== nsph-4.2, Nematode Specific Peptide family in Caenorhabditis elegans [G5ECF8] ==

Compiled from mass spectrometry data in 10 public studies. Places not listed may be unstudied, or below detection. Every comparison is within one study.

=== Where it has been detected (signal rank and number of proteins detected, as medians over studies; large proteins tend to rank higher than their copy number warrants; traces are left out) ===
  adult worm; no. 490 of 2100 (1 study)
  whole body; no. 960 of 3500 (2 studies, 850 to 1100)
  whole animal; no. 1500 of 5000 (3 studies, 840 to 3000)
  whole organism; no. 2100 of 5100 (3 studies, 2000 to 2600)

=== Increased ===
  single whole adult Caenorhabditis elegans worms | adult day 10 vs adult day 5 | 3.2x (n=10)
  whole adult Caenorhabditis elegans npr-8 mutant worms | Pseudomonas aeruginosa PA14 infection vs E. coli OP50 in npr-8 mutant worms | 2.3x (n=5)
  whole 4-day-old adult Caenorhabditis elegans EG1285 unc-47p::GFP GABAergic reporter worms | 200 µg/mL silica nanoparticles vs water mock control | 2x (n=6)

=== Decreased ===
  single whole adult Caenorhabditis elegans worms | adult day 5 vs adult day 1 | 3.1x (n=11)
  insoluble protein aggregates from Caenorhabditis elegans | day 6 vs day 0, wild type | 3.7x (n=3)